**VIT_06s0004g05180 (Ribulose bisphosphate carboxylase/oxygenase activase, chloroplastic), Vitis vinifera [D7SKB2]**

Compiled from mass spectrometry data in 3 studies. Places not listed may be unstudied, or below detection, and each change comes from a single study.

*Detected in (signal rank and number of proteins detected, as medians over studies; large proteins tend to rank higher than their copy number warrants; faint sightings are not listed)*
- leaf (Vitis vinifera with Grapevine red blotch virus); rank 2 of 3000 (1 study)
- leaf; rank 2 of 2900 (1 study)
- young leaf; rank 4 of 2400 (1 study)
- young leaf (Vitis vinifera with Grapevine red blotch virus); rank 4 of 2400 (1 study)
- leaf petiole (Vitis vinifera with Grapevine red blotch virus); rank 25 of 4000 (1 study)
- leaf petiole; rank 43 of 3900 (1 study)
- berry mesocarp; rank 200 of 1400 (1 study)
- berry skin; rank 440 of 940 (1 study)
- berry skin (Vitis vinifera with Vitis berlandieri with Vitis riparia); rank 550 of 1000 (1 study)

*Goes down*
- veraison vs pre-veraison — berry mesocarp of Niagara Rosada grapevine — 13× (n=3)
- post-veraison vs pre-veraison — berry mesocarp of Niagara Rosada grapevine — 24× (n=3)
- post-veraison vs veraison — berry mesocarp of Niagara Rosada grapevine — 1.8× (n=3)